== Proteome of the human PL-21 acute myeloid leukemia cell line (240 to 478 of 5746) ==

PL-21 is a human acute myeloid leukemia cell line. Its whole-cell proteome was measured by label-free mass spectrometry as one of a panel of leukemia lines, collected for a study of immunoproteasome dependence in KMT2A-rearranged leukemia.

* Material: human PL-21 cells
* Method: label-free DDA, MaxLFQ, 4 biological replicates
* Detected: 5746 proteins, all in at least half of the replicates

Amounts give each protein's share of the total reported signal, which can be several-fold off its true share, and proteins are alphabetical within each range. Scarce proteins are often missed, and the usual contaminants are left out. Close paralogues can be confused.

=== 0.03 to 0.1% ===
gene	protein
ABCE1	ATP-binding cassette sub-family E member 1
ABRACL	Costars family protein ABRACL
ACADM	Medium-chain specific acyl-CoA dehydrogenase, mitochondrial
ACO2	Aconitate hydratase, mitochondrial
ACTR2	Actin-related protein 2
ADAR	Double-stranded RNA-specific adenosine deaminase
AHSA1	Activator of 90 kDa heat shock protein ATPase homolog 1
ALDH18A1	Delta-1-pyrroline-5-carboxylate synthase
ALYREF	THO complex subunit 4
ANXA1	Annexin A1
AP1B1	AP-1 complex subunit beta-1
APEX1	DNA repair nuclease/redox regulator APEX1
ARF1	ADP-ribosylation factor 1
ARHGDIA	Rho GDP-dissociation inhibitor 1
ARPC1B	Actin-related protein 2/3 complex subunit 1B
ARPC2	Actin-related protein 2/3 complex subunit 2
ARPC4	Actin-related protein 2/3 complex subunit 4
ATIC	Bifunctional purine biosynthesis protein ATIC
ATP6V1A	V-type proton ATPase catalytic subunit A
ATP6V1B2	V-type proton ATPase subunit B, brain isoform
BANF1	Barrier-to-autointegration factor
C1QBP	Complement component 1 Q subcomponent-binding protein, mitochondrial
CACYBP	Calcyclin-binding protein
CAD	Multifunctional protein CAD
CAND1	Cullin-associated NEDD8-dissociated protein 1
CAPG	Macrophage-capping protein
CAPZA1	F-actin-capping protein subunit alpha-1
CBX3	Chromobox protein homolog 3
CCAR2	Cell cycle and apoptosis regulator protein 2
CES1	Liver carboxylesterase 1
CHD4	Chromodomain-helicase-DNA-binding protein 4
CNBP	CCHC-type zinc finger nucleic acid binding protein
COPA	Coatomer subunit alpha
COPB1	Coatomer subunit beta
COPB2	Coatomer subunit beta'
COPG1	Coatomer subunit gamma-1
COX4I1	Cytochrome c oxidase subunit 4 isoform 1, mitochondrial
COX5A	Cytochrome c oxidase subunit 5A, mitochondrial
CS	Citrate synthase, mitochondrial
CSDE1	Cold shock domain-containing protein E1
CTSD	Cathepsin D
DARS1	Aspartate--tRNA ligase, cytoplasmic
DDB1	DNA damage-binding protein 1
DDOST	Dolichyl-diphosphooligosaccharide--protein glycosyltransferase 48 kDa subunit
DDX1	ATP-dependent RNA helicase DDX1
DDX17	Probable ATP-dependent RNA helicase DDX17
DDX21	Nucleolar RNA helicase 2
DHX15	ATP-dependent RNA helicase DHX15
DIAPH1	Protein diaphanous homolog 1
DNAJA1	DnaJ homolog subfamily A member 1
DNM1L	Dynamin-1-like protein
DNMT1	DNA (cytosine-5)-methyltransferase 1
DPYSL2	Dihydropyrimidinase-related protein 2
EEF1B2	Elongation factor 1-beta
EFHD2	EF-hand domain-containing protein D2
EFTUD2	116 kDa U5 small nuclear ribonucleoprotein component
EIF2S1	Eukaryotic translation initiation factor 2 subunit 1
EIF2S3/EIF2S3B	Eukaryotic translation initiation factor 2 subunit 3
EIF3B	Eukaryotic translation initiation factor 3 subunit B
EIF3C/EIF3CL	Eukaryotic translation initiation factor 3 subunit C
EIF3F	Eukaryotic translation initiation factor 3 subunit F
EIF3I	Eukaryotic translation initiation factor 3 subunit I
EIF3L	Eukaryotic translation initiation factor 3 subunit L
EIF4B	Eukaryotic translation initiation factor 4B
EIF4H	Eukaryotic translation initiation factor 4H
EIF5B	Eukaryotic translation initiation factor 5B
ELANE	Neutrophil elastase
ERP29	Endoplasmic reticulum resident protein 29
ESD	S-formylglutathione hydrolase
ETFA	Electron transfer flavoprotein subunit alpha, mitochondrial
FDPS	Farnesyl pyrophosphate synthase
FH	Fumarate hydratase, mitochondrial
FLNB	Filamin-B
FMC1/LUC7L2	Protein FMC1 homolog
FUBP1	Far upstream element-binding protein 1
G3BP1	Ras GTPase-activating protein-binding protein 1
G3BP2	Ras GTPase-activating protein-binding protein 2
G6PD	Glucose-6-phosphate 1-dehydrogenase
GARS1	Glycine--tRNA ligase
GART	Trifunctional purine biosynthetic protein adenosine-3
GCN1	Stalled ribosome sensor GCN1
GDI2	Rab GDP dissociation inhibitor beta
GMPS	GMP synthase [glutamine-hydrolyzing]
GNAI2	Guanine nucleotide-binding protein G(i) subunit alpha-2
GOT2	Aspartate aminotransferase, mitochondrial
GSPT1	Eukaryotic peptide chain release factor GTP-binding subunit ERF3A
GSR	Glutathione reductase, mitochondrial
GTF2I	General transcription factor II-I
H1-4	Histone H1.4
H2AC11/H2AC14/H2AC12/…	Histone H2A type 1
H2AZ2/H2AZ1	Histone H2A.V
H2BC21/H2BC11/H2BC3/…	Histone H2B type 2-E
H3-7	Histone H3-7
HADHB	Trifunctional enzyme subunit beta, mitochondrial
HCLS1	Hematopoietic lineage cell-specific protein
HLA-A	HLA class I histocompatibility antigen, A alpha chain
HMGA1	High mobility group protein HMG-I/HMG-Y
HMGN2	Non-histone chromosomal protein HMG-17
HNRNPA0	Heterogeneous nuclear ribonucleoprotein A0
HNRNPAB	Heterogeneous nuclear ribonucleoprotein A/B
HNRNPUL2	Heterogeneous nuclear ribonucleoprotein U-like protein 2
HSD17B10	3-hydroxyacyl-CoA dehydrogenase type-2
HSD17B4	Peroxisomal multifunctional enzyme type 2
HSPB1	Heat shock protein beta-1
HSPE1	10 kDa heat shock protein, mitochondrial
HUWE1	E3 ubiquitin-protein ligase HUWE1
IFIT5	Interferon-induced protein with tetratricopeptide repeats 5
ILF2	Interleukin enhancer-binding factor 2
KARS1	Lysine--tRNA ligase
KHDRBS1	KH domain-containing, RNA-binding, signal transduction-associated protein 1
KPNA2	Importin subunit alpha-1
LAP3	Cytosol aminopeptidase
LARS1	Leucine--tRNA ligase, cytoplasmic
LONP1	Lon protease homolog, mitochondrial
LRRC59	Leucine-rich repeat-containing protein 59
MAP4	Microtubule-associated protein
MARS1	Methionine--tRNA ligase, cytoplasmic
MCM2	DNA replication licensing factor MCM2
MCM5	DNA replication licensing factor MCM5
MIF	Macrophage migration inhibitory factor
MKI67	Proliferation marker protein Ki-67
MTDH	Protein LYRIC
MYBBP1A	Myb-binding protein 1A
MYO1G	Unconventional myosin-Ig
NAA15	N-alpha-acetyltransferase 15, NatA auxiliary subunit
NAP1L1	Nucleosome assembly protein 1-like 1
NASP	Nuclear autoantigenic sperm protein
NNT	NAD(P) transhydrogenase, mitochondrial
NONO	Non-POU domain-containing octamer-binding protein
NPEPPS	Puromycin-sensitive aminopeptidase
NSF	Vesicle-fusing ATPase
NUMA1	Nuclear mitotic apparatus protein 1
NUP210	Nuclear pore membrane glycoprotein 210
OLA1	Obg-like ATPase 1
PAK2	Serine/threonine-protein kinase PAK 2
PCBP2	Poly(rC)-binding protein 2
PDS5B	Sister chromatid cohesion protein PDS5 homolog B
PEBP1	Phosphatidylethanolamine-binding protein 1
PFAS	Phosphoribosylformylglycinamidine synthase
PGM2	Phosphopentomutase
PHGDH	D-3-phosphoglycerate dehydrogenase
PPA1	Inorganic pyrophosphatase
PPP1CA	Serine/threonine-protein phosphatase PP1-alpha catalytic subunit
PRDX3	Thioredoxin-dependent peroxide reductase, mitochondrial
PRKCSH	Glucosidase 2 subunit beta
PRRC2C	Protein PRRC2C
PSMA1	Proteasome subunit alpha type-1
PSMA5	Proteasome subunit alpha type-5
PSMA7	Proteasome subunit alpha type-7
PSMD1	26S proteasome non-ATPase regulatory subunit 1
PSMD11	26S proteasome non-ATPase regulatory subunit 11
PSMD2	26S proteasome non-ATPase regulatory subunit 2
PTGES3	Prostaglandin E synthase 3
PYGL	Glycogen phosphorylase, liver form
QARS1	Glutamine--tRNA ligase
RAB1A	Ras-related protein Rab-1A
RAB7A	Ras-related protein Rab-7a
RALY	RNA-binding protein Raly
RANBP1	Ran-specific GTPase-activating protein
RANBP2	E3 SUMO-protein ligase RanBP2
RANGAP1	Ran GTPase-activating protein 1
RAP1B/RAP1BL	Ras-related protein Rap-1b
RARS1	Arginine--tRNA ligase, cytoplasmic
RBBP7	Histone-binding protein RBBP7
RBMX	RNA-binding motif protein, X chromosome
RCC2	Protein RCC2
RPL10	Large ribosomal subunit protein uL16
RPL10A	Large ribosomal subunit protein uL1
RPL13	Large ribosomal subunit protein eL13
RPL13A	Large ribosomal subunit protein uL13
RPL17	Large ribosomal subunit protein uL22
RPL18	Large ribosomal subunit protein eL18
RPL18A	Large ribosomal subunit protein eL20
RPL23	Large ribosomal subunit protein uL14
RPL23A	Large ribosomal subunit protein uL23
RPL24	Large ribosomal subunit protein eL24
RPL26	Large ribosomal subunit protein uL24
RPL28	Large ribosomal subunit protein eL28
RPL31	Large ribosomal subunit protein eL31
RPN2	Dolichyl-diphosphooligosaccharide--protein glycosyltransferase subunit 2
RPS11	Small ribosomal subunit protein uS17
RPS14	Small ribosomal subunit protein uS11
RPS15A	Small ribosomal subunit protein uS8
RPS16	Small ribosomal subunit protein uS9
RPS17	Small ribosomal subunit protein eS17
RPS20	Small ribosomal subunit protein uS10
RPS23	Small ribosomal subunit protein uS12
RPS25	Small ribosomal subunit protein eS25
RPS27	Small ribosomal subunit protein eS27
RPS6	Small ribosomal subunit protein eS6
RPS7	Small ribosomal subunit protein eS7
RPS8	Small ribosomal subunit protein eS8
RPS9	Small ribosomal subunit protein uS4
RTCB	RNA-splicing ligase RtcB homolog
RUVBL1	RuvB-like 1
RUVBL2	RuvB-like 2
S100A4	Protein S100-A4
SDHA	Succinate dehydrogenase [ubiquinone] flavoprotein subunit, mitochondrial
SERPINB2	Plasminogen activator inhibitor 2
SET	Protein SET
SF3A1	Splicing factor 3A subunit 1
SF3B2	Splicing factor 3B subunit 2
SF3B3	Splicing factor 3B subunit 3
SH3BGRL3	SH3 domain-binding glutamic acid-rich-like protein 3
SLC3A2	Amino acid transporter heavy chain SLC3A2
SMARCA5	SWI/SNF-related matrix-associated actin-dependent regulator of chromatin subfamily A member 5
SMC1A	Structural maintenance of chromosomes protein 1A
SMC3	Structural maintenance of chromosomes protein 3
SNRPD2	Small nuclear ribonucleoprotein Sm D2
SOD1	Superoxide dismutase [Cu-Zn]
SP100	Nuclear autoantigen Sp-100
SRRM2	Serine/arginine repetitive matrix protein 2
SRSF1	Serine/arginine-rich splicing factor 1
SRSF3	Serine/arginine-rich splicing factor 3
SRSF7	Serine/arginine-rich splicing factor 7
ST13/ST13P5	Hsc70-interacting protein
STRAP	Serine-threonine kinase receptor-associated protein
SUB1	Activated RNA polymerase II transcriptional coactivator p15
SUPT16H	FACT complex subunit SPT16
TARS1	Threonine--tRNA ligase 1, cytoplasmic
TFRC	Transferrin receptor protein 1
THRAP3	Thyroid hormone receptor-associated protein 3
TOP1	DNA topoisomerase 1
TPR	Nucleoprotein TPR
TRAP1	Heat shock protein 75 kDa, mitochondrial
TTLL12	Tubulin--tyrosine ligase-like protein 12
TUBB4B	Tubulin beta-4B chain
TXNDC5	Thioredoxin domain-containing protein 5
U2AF2	Splicing factor U2AF 65 kDa subunit
UBE2N	Ubiquitin-conjugating enzyme E2 N
USP5	Ubiquitin carboxyl-terminal hydrolase 5
VAMP8	Vesicle-associated membrane protein 8
VAPA	Vesicle-associated membrane protein-associated protein A
VDAC1	Non-selective voltage-gated ion channel VDAC1
VDAC2	Non-selective voltage-gated ion channel VDAC2
VPS35	Vacuolar protein sorting-associated protein 35
XPO1	Exportin-1
YBX1	Y-box-binding protein 1
YWHAQ	14-3-3 protein theta